**ttnb – Titin, tandem duplicate 1 in Danio rerio**

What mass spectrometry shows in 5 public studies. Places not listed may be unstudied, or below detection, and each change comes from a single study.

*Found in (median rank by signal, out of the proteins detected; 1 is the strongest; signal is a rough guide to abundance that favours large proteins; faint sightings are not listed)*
larva	#1 of 1300 (1 study)
larval trunk	#34 of 5700 (1 study)
heart ventricle	#12 of 440 (1 study)
heart	#23 of 1200 (1 study)

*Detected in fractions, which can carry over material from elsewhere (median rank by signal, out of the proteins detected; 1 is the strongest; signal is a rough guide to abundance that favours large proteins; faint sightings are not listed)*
skeletal muscle, mitochondria	#4 of 1100 (1 study)
heart ventricle, half-decellularized extracellular matrix	#3 of 370 (1 study)
heart ventricle, decellularized extracellular matrix	#3 of 360 (1 study)

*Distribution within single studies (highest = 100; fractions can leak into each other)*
fractions of heart ventricle: decellularized extracellular matrix 100, half-decellularized extracellular matrix 88, whole 11

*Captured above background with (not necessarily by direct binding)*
fully decellularized vs native whole ventricles, in ventricles of adult zebrafish hearts: 9.3-fold (n=3)
half-decellularized vs native whole ventricles, in ventricles of adult zebrafish hearts: 8.2-fold (n=3)